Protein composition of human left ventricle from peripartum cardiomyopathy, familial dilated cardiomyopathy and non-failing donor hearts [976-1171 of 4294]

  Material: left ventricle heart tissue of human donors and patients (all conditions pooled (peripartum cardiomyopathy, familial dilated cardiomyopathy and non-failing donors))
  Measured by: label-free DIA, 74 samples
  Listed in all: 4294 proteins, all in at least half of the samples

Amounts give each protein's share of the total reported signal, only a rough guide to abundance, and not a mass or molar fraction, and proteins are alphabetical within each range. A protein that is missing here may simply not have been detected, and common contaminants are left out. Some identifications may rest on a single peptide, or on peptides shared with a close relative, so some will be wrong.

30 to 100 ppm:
  ABHD11
  ACTG1
  ACTR2
  AFM
  ALDH1L2
  ALDH3A2
  APEH
  APOB
  APOD
  APRT
  ARPC2
  ARPC3
  ATIC
  ATP1A3/ATP1A2/ATP1A4
  ATP6V1E1
  BLVRA
  C11orf54
  C8orf82
  CA4
  CAP1
  CAP2
  CCT2
  CCT4
  CD34
  CDC42EP4
  CES1
  CHCHD10
  CHCHD2
  CIRBP
  CLIC5
  CMC4
  COA4
  COL18A1
  COPS5
  COQ5
  COX17
  CPA3
  CRKL
  CSDC2
  CTNNA2/CTNNA1
  CTSZ
  CTTN
  CYB5B
  DARS2
  DDX1
  DDX39B
  DDX3X/DDX3Y/DDX5/…
  DDX5/DDX17
  DHX29
  DNAJA1
  DNAJB6
  DNM2
  DPYSL4
  DYSF
  ECHDC1
  EIF4H
  EIF5
  ELOC
  EMILIN1
  EPB41L2
  EPPK1/PLEC
  F13A1
  FECH
  FERMT2
  FMOD
  FUS/TAF15
  GAA
  GAMT
  GBE1
  GJA1
  GNG12
  GPT
  GRPEL1
  GSS
  H2AZ1/H2AZ2
  HDHD2
  HPRT1
  HSD17B12
  HSP90AB2P
  HSPB3
  IGHV3-7
  IGLV1-47
  IPO5
  ISCA2
  ISCU
  ISYNA1
  JPH2
  LAMTOR5
  LIMS1/LIMS2
  LMAN2
  LTA4H
  LTBP2
  LYPLA2
  LYZ
  MAFK
  MCCC1
  MFAP4
  MFN2
  MPC1
  MPI
  MTARC1/MTARC2
  MTHFD1
  MYH10/MYH11
  MYH11
  MYH2
  NAGK
  NANS
  NAPA
  NCAM1
  NDUFA1
  NDUFAF2
  NFS1
  NHLRC2
  NIPSNAP1
  NIT2
  NUBPL
  OPLAH
  OTUB1
  OXSR1
  PAFAH1B1
  PALMD
  PARVA
  PDAP1
  PDK2
  PFDN2
  PFDN4
  PFKL/PFKP
  PGD
  PGLS
  PIN1
  PLG
  PNPO
  PPIL1
  PPP1R12A/PPP1R12B
  PPP2CA
  PRDX4
  PSMA2
  PSMA3
  PSMA5
  PSMC4
  PSMC6
  PSME2
  PTPA
  RAB10
  RAB35
  RDH13
  RPL11
  RPL22
  RPL23
  RPN1
  RPS13
  RPS15A
  RPS20
  RPS25
  RPS3
  RPS4X/RPS4Y2
  RPS5
  RPS6
  RTCB
  RTRAF
  SCO1
  SCP2
  SDHAF2
  SEC22B
  SEPTIN6/SEPTIN8/SEPTIN11
  SERPINF2
  SFPQ
  SGTA
  SH3BGRL
  SMC1A
  SMIM20
  SNCG
  SRSF1
  STAT1
  STX7
  SUMO3/SUMO2
  SVIL
  SYPL1
  TFG
  THBS4
  TIMM44
  TLN2
  TMEM126A
  TMX4
  TOM1L2
  TOMM70
  TRIM54
  TSFM
  TXNDC5
  UCHL1
  UFD1
  USO1
  USP14
  VBP1
  XPNPEP1
  ZYX